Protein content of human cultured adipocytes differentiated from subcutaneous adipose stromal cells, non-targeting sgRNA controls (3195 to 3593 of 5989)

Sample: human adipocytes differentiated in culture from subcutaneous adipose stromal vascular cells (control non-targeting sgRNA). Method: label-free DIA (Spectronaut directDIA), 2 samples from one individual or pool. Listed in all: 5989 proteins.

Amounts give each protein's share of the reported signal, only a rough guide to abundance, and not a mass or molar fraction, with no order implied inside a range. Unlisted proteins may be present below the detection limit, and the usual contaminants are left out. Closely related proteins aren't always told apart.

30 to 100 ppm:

| gene name | accession |
| --- | --- |
| AAGAB | Q6PD74 |
| ADAMTS1 | Q9UHI8 |
| ADHFE1 | Q8IWW8 |
| AEBP1 | Q8IUX7 |
| AFG2B | Q9BVQ7 |
| AHCYL1 | O43865 |
| ALAS1 | P13196 |
| AMPD2 | Q01433 |
| API5 | Q9BZZ5 |
| BARGIN | Q6ZT62 |
| BNIP1 | Q12981 |
| CBLB | Q13191 |
| CCNL1 | Q9UK58 |
| CHCHD6 | Q9BRQ6 |
| CHMP3 | Q9Y3E7 |
| COA3 | Q9Y2R0 |
| COL5A3 | P25940 |
| CORO2B | Q9UQ03 |
| COX7A2L | O14548 |
| CYP2U1 | Q7Z449 |
| DEGS1 | O15121 |
| DERA | Q9Y315 |
| EBNA1BP2 | Q99848 |
| EIF2A | Q9BY44 |
| FAM120B | Q96EK7 |
| FAM8A1 | Q9UBU6 |
| FUS | P35637 |
| GTF3C1 | Q12789 |
| HDDC3 | Q8N4P3 |
| HIP1 | O00291 |
| IRS1 | P35568 |
| ISCU | Q9H1K1 |
| ITPRIP | Q8IWB1 |
| LSM4 | Q9Y4Z0 |
| MAF1 | Q9H063 |
| MAP2K3 | P46734 |
| MON1B | Q7L1V2 |
| MRI1 | Q9BV20 |
| MRPL1 | Q9BYD6 |
| MRPS11 | P82912 |
| MYBBP1A | Q9BQG0 |
| NUP205 | Q92621 |
| NUP98 | P52948 |
| PCBD2 | Q9H0N5 |
| PCM1 | A0A5H1ZRS1 |
| PCYOX1L | Q8NBM8 |
| PFDN6 | O15212 |
| PI4KA | P42356 |
| PI4KB | Q9UBF8 |
| PIK3C3 | Q8NEB9 |
| PLAA | Q9Y263 |
| PPID | Q08752 |
| PRNP | P04156 |
| RALY | Q9UKM9 |
| RASA3 | Q14644 |
| RGS3 | P49796 |
| RIOK3 | O14730 |
| RNMT | O43148 |
| RO60 | P10155 |
| SF3A1 | Q15459 |
| SLC16A1 | P53985 |
| SLC2A4 | P14672 |
| SLC33A1 | O00400 |
| SMAP1 | Q8IYB5 |
| SREBF1 | P36956 |
| SRSF10 | O75494 |
| STX16 | O14662 |
| STX7 | O15400 |
| TAX1BP3 | O14907 |
| THTPA | Q9BU02 |
| TMEM192 | Q8IY95 |
| TNPO2 | O14787 |
| TNS2 | Q63HR2 |
| TRAPPC10 | P48553 |
| VPS37C | A5D8V6 |
| WDR37 | Q9Y2I8 |
| YARS1 | P54577 |

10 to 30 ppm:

| gene name | protein id |
| --- | --- |
| ABCA6 | Q8N139 |
| ABCC10 | Q5T3U5 |
| ABHD4 | Q8TB40 |
| ACAD10 | Q6JQN1 |
| ACVR1 | Q04771 |
| AGA | P20933 |
| AGPAT3 | Q9NRZ7 |
| AIG1 | Q9NVV5 |
| AMFR | Q9UKV5 |
| ANAPC2 | Q9UJX6 |
| ANGPTL1 | O95841 |
| APTX | Q7Z2E3 |
| ARAP1 | Q96P48 |
| ARFGAP2 | Q8N6H7 |
| ARMC6 | B4E1N1 |
| ASAP1 | Q9ULH1 |
| ATAD3A | Q9NVI7 |
| ATL2 | Q8NHH9 |
| ATP9A | O75110 |
| BAZ1B | Q9UIG0 |
| BBOX1 | O75936 |
| BICD2 | Q8TD16 |
| BID | P55957 |
| BORCS7 | Q96B45 |
| BTD | P43251 |
| C3 | P01024 |
| CAMK2G | Q13555 |
| CCDC127 | Q96BQ5 |
| CCDC47 | Q96A33 |
| CCM2 | Q9BSQ5 |
| CCN1 | O00622 |
| CD2AP | Q9Y5K6 |
| CD46 | P15529 |
| CHAMP1 | Q96JM3 |
| CHD1 | O14646 |
| CHERP | Q8IWX8 |
| CHKB | Q9Y259 |
| CLCN3 | P51790 |
| CMAS | Q8NFW8 |
| CNTFR | P26992 |
| COG2 | Q14746 |
| COG6 | Q9Y2V7 |
| COL16A1 | Q07092 |
| COL5A2 | P05997 |
| COLEC12 | Q5KU26 |
| COQ7 | Q99807 |
| CRIP2 | P52943 |
| CRYBG1 | Q9Y4K1 |
| CRYZL1 | O95825 |
| CSNK2A1 | P68400 |
| CYP20A1 | Q6UW02 |
| CYP27A1 | Q02318 |
| DAGLB | Q8NCG7 |
| DDHD2 | O94830 |
| DDI2 | Q5TDH0 |
| DDX24 | Q9GZR7 |
| DDX3Y | O15523 |
| DDX47 | Q9H0S4 |
| DDX54 | Q8TDD1 |
| DEK | P35659 |
| DHRS11 | Q6UWP2 |
| DHRS4 | Q9BTZ2 |
| DKC1 | O60832 |
| DMAC2L | Q99766 |
| DNAJA2 | O60884 |
| DNMBP | Q6XZF7 |
| DOHH | Q9BU89 |
| DUSP23 | Q9BVJ7 |
| ECD | O95905 |
| EDC3 | Q96F86 |
| EDF1 | O60869 |
| EIF2B2 | P49770 |
| EIF3J | O75822 |
| ELAPOR2 | A8MWY0 |
| EML1 | O00423 |
| ENPP2 | Q13822 |
| ENSG00000254692 | E9PSI1 |
| ENSG00000262304 | A0A0B4J2A0 |
| EPS8L2 | Q9H6S3 |
| FADS3 | Q9Y5Q0 |
| FAM180A | Q6UWF9 |
| FAM210A | Q96ND0 |
| FAM91A1 | Q658Y4 |
| FAS | P25445 |
| FBLIM1 | Q8WUP2 |
| FBXL8 | Q96CD0 |
| FDX1 | P10109 |
| FIG4 | Q92562 |
| FMR1 | Q06787 |
| FNBP1L | Q5T0N5 |
| FNTA | P49354 |
| FTO | Q9C0B1 |
| GABARAPL1 | Q9H0R8 |
| GDF15 | Q99988 |
| GFM2 | Q969S9 |
| GHDC | Q8N2G8 |
| GLRX2 | Q9NS18 |
| GLT8D1 | Q68CQ7 |
| GNB2 | P62879 |
| GOLGA1 | Q92805 |
| GOLGA2 | Q08379 |
| GOLGA5 | Q8TBA6 |
| GPAT3 | Q53EU6 |
| GSTA4 | O15217 |
| GYG2 | O15488 |
| HDDC2 | Q7Z4H3 |
| HELZ | P42694 |
| HMBS | P08397 |
| HMGCS1 | Q01581 |
| HP1BP3 | Q5SSJ5 |
| HPRT1 | P00492 |
| HSPA12A | O43301 |
| HSPA14 | Q0VDF9 |
| IBA57 | Q5T440 |
| IFI35 | P80217 |
| IFT80 | Q9P2H3 |
| INSIG1 | O15503 |
| INTS5 | Q6P9B9 |
| IPO11 | Q9UI26 |
| IRAK4 | Q9NWZ3 |
| ITGA4 | P13612 |
| ITPKC | Q96DU7 |
| ITPR3 | Q14573 |
| IWS1 | Q96ST2 |
| KGD4 | P82909 |
| LAMB2 | P55268 |
| LARP1 | Q6PKG0 |
| LMBRD1 | Q9NUN5 |
| LMF2 | Q9BU23 |
| LMOD1 | P29536 |
| LRRC57 | Q8N9N7 |
| LSAMP | Q13449 |
| LTV1 | Q96GA3 |
| MANBA | O00462 |
| MANF | P55145 |
| MARCKS | P29966 |
| MARS2 | Q96GW9 |
| MID1 | O15344 |
| MINPP1 | Q9UNW1 |
| MMP2 | P08253 |
| MPRIP | Q6WCQ1 |
| MPV17 | P39210 |
| MRPL22 | Q9NWU5 |
| MRPL49 | Q13405 |
| MRPL55 | Q7Z7F7 |
| MT-ND1 | P03886 |
| MTREX | P42285 |
| MTURN | Q8N3F0 |
| MYO5A | Q9Y4I1 |
| NAA20 | P61599 |
| NAT10 | Q9H0A0 |
| NBAS | A2RRP1 |
| NBN | O60934 |
| NCBP3 | Q53F19 |
| NCDN | Q9UBB6 |
| NCKIPSD | Q9NZQ3 |
| NDUFB10 | O96000 |
| NDUFC1 | O43677 |
| NECTIN3 | Q9NQS3 |
| NEK7 | Q8TDX7 |
| NEK9 | Q8TD19 |
| NELFA | Q9H3P2 |
| NELFB | Q8WX92 |
| NENF | Q9UMX5 |
| NEO1 | Q92859 |
| NGLY1 | Q96IV0 |
| NHLRC3 | Q5JS37 |
| NMD3 | Q96D46 |
| NOL11 | Q9H8H0 |
| NOP56 | O00567 |
| NR3C1 | P04150 |
| NRBP1 | F8W6G1 |
| NRCAM | Q92823 |
| NT5DC2 | Q9H857 |
| NUDCD3 | Q8IVD9 |
| NUP107 | P57740 |
| NUP188 | Q5SRE5 |
| NUP37 | Q8NFH4 |
| NUP88 | Q99567 |
| ORMDL3 | Q8N138 |
| OSBPL1A | Q9BXW6 |
| OSTC | Q9NRP0 |
| OXR1 | Q8N573 |
| OXSM | Q9NWU1 |
| PAMR1 | Q6UXH9 |
| PARL | Q9H300 |
| PCID2 | Q5JVF3 |
| PCYT1A | P49585 |
| PDLIM5 | Q96HC4 |
| PEX5 | P50542 |
| PEX6 | Q13608 |
| PIEZO1 | Q92508 |
| PIK3CA | P42336 |
| PIP4K2C | Q8TBX8 |
| PISD | Q9UG56 |
| PLA2G12A | Q9BZM1 |
| PLCG1 | P19174 |
| PLGRKT | Q9HBL7 |
| PNKP | Q96T60 |
| POLDIP3 | Q9BY77 |
| POLR2C | P19387 |
| POLR2J | P52435 |
| POMGNT1 | Q8WZA1 |
| POP1 | Q99575 |
| PPM1G | O15355 |
| PPP1R10 | Q96QC0 |
| PPP1R12C | Q9BZL4 |
| PPP4R3A | Q6IN85 |
| PRELP | P51888 |
| PRMT7 | Q9NVM4 |
| PRPSAP2 | O60256 |
| PRRC2C | Q9Y520 |
| PSME2 | Q9UL46 |
| PSME4 | Q14997 |
| PTBP3 | O95758 |
| PTEN | P60484 |
| PTGES | O14684 |
| PTRHD1 | Q6GMV3 |
| QSOX1 | O00391 |
| RAB4A | P20338 |
| RABEPK | Q7Z6M1 |
| RABGAP1L | Q5R372 |
| RABGGTA | Q92696 |
| RABL6 | Q3YEC7 |
| RAPH1 | Q70E73 |
| RBM17 | Q96I25 |
| REPS1 | Q96D71 |
| RHOB | P62745 |
| RIC1 | Q4ADV7 |
| RIPK1 | Q13546 |
| RIPOR1 | Q6ZS17 |
| RNF170 | Q96K19 |
| RNF31 | Q96EP0 |
| RPA3 | P35244 |
| RPP30 | P78346 |
| RRP12 | Q5JTH9 |
| RTCB | Q9Y3I0 |
| RTL8C | A6ZKI3 |
| S100B | P04271 |
| S1PR2 | O95136 |
| SCARA3 | Q6AZY7 |
| SETD7 | Q8WTS6 |
| SETMAR | Q53H47 |
| SFRP1 | Q8N474 |
| SLAIN2 | Q9P270 |
| SLC16A7 | O60669 |
| SLC35E1 | Q96K37 |
| SLIT3 | O75094 |
| SMC3 | Q9UQE7 |
| SMPDL3A | Q92484 |
| SNTB1 | Q13884 |
| SPART | Q8N0X7 |
| SPG11 | Q96JI7 |
| SPG7 | Q9UQ90 |
| SPHK2 | Q9NRA0 |
| SPRY4 | Q9C004 |
| SPRYD7 | Q5W111 |
| SRPK1 | Q96SB4 |
| STAT5A | P42229 |
| SUGP2 | Q8IX01 |
| SZT2 | Q5T011 |
| TAB1 | Q15750 |
| TBC1D10A | Q9BXI6 |
| TBC1D22A | Q8WUA7 |
| TBCE | Q15813 |
| TCEA1 | P23193 |
| TEP1 | Q99973 |
| TEX264 | Q9Y6I9 |
| TGFBR2 | P37173 |
| THOC5 | Q13769 |
| TIGAR | Q9NQ88 |
| TLK2 | Q86UE8 |
| TMBIM6 | P55061 |
| TMEM106B | Q9NUM4 |
| TMEM135 | Q86UB9 |
| TMEM245 | Q9H330 |
| TMEM68 | Q96MH6 |
| TMEM9B | Q9NQ34 |
| TMT1B | Q6UX53 |
| TNFAIP8 | O95379 |
| TOR3A | Q9H497 |
| TP53RK | Q96S44 |
| TRAPPC6B | Q86SZ2 |
| TRAPPC8 | Q9Y2L5 |
| TRIM21 | P19474 |
| TRIM4 | Q9C037 |
| TRIM56 | Q9BRZ2 |
| TRIP12 | Q14669 |
| TRMT11 | Q7Z4G4 |
| TSFM | P43897 |
| TSPAN6 | O43657 |
| TTC1 | Q99614 |
| TTC39B | Q5VTQ0 |
| TUBGCP2 | Q9BSJ2 |
| TVP23B | Q9NYZ1 |
| U2SURP | O15042 |
| UBASH3B | Q8TF42 |
| UBL4A | P11441 |
| USE1 | Q9NZ43 |
| USP7 | Q93009 |
| UTP15 | Q8TED0 |
| VAC14 | Q08AM6 |
| VAT1L | Q9HCJ6 |
| VMA22 | Q96NT0 |
| VPS16 | Q9H269 |
| VPS28 | Q9UK41 |
| VWA5A | O00534 |
| WASHC5 | Q12768 |
| WDR13 | A0A087X091 |
| WDR19 | Q8NEZ3 |
| WDR3 | Q9UNX4 |
| XAB2 | Q9HCS7 |
| XPNPEP2 | O43895 |
| XPNPEP3 | Q9NQH7 |
| XPO4 | Q9C0E2 |
| XRCC4 | Q13426 |
| XRN1 | Q8IZH2 |
| YTHDF2 | Q9Y5A9 |
| ZFYVE26 | Q68DK2 |
| ZMPSTE24 | O75844 |
| ZNF598 | Q86UK7 |
| ZNRF2 | Q8NHG8 |